Title: Drosophila melanogaster Cytoplasmic dynein 1 intermediate chain (sw)

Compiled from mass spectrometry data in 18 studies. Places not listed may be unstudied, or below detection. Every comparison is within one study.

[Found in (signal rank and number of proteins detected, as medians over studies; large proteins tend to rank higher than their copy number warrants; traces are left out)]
* preblastoderm embryo extract	#560 of 2500 (1 study)
* midgut	#760 of 1900 (2 studies, 340 to 1200)
* S2 cells	#670 of 1400 (1 study)
* testis	#1400 of 5700 (1 study)
* S2 cells (Drosophila melanogaster with Cricket paralysis virus)	#850 of 1400 (1 study)
* prepupa	#2000 of 6900 (1 study)
* larva	#1800 of 5100 (2 studies, 1700 to 1900)
* head	#1800 of 4600 (4 studies, 320 to 2400)
* S2R+ cells	#1900 of 4200 (1 study)
* whole body	#2100 of 4900 (2 studies, 1700 to 2500)

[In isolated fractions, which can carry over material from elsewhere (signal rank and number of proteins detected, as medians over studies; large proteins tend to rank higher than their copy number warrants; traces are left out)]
* L2-4 cells, soluble nuclear extract	#400 of 3800 (1 study)
* L2-4 cells, chromatin	#510 of 3400 (1 study)
* L2-4 cells, cytoplasm	#610 of 3300 (1 study)
* L2-4 cells, membranes	#880 of 3900 (1 study)
* embryo, nucleus	#1000 of 3600 (1 study)
* S2 cells, lipid droplets	#1200 of 4100 (1 study)

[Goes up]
* dissected guts of adult male Drosophila melanogaster; P. entomophila infection (6 h) vs uninfected: 1.5× (n=5)
* dissected guts of adult male Drosophila melanogaster; P. entomophila infection (16 h) vs uninfected: 1.7× (n=5)
* dissected guts of adult female Drosophila melanogaster; P. entomophila infection (16 h) vs uninfected: 2.8× (n=5)

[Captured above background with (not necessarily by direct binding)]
* NeutrAvidin pull-downs of biotinylated proteins from fat body of Drosophila melanogaster larvae 6 h after wing imaginal disc ablation; cytosolic V5-TurboID vs lacZ without TurboID: quantified only in cytosolic V5-TurboID (n=3)